**exoc5 – Exocyst complex component 5, Danio rerio**

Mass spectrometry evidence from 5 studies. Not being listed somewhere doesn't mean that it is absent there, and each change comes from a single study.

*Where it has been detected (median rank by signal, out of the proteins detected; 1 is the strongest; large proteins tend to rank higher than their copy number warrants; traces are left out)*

* larval trunk [no. 300 of 5700 (1 study)]
* sperm [no. 1100 of 4700 (1 study)]
* atrium [no. 2900 of 5300 (1 study)]
* ventricle [no. 2800 of 5000 (1 study)]
* larva [no. 3900 of 6000 (1 study)]
* PAC2 cells [no. 4400 of 6400 (1 study)]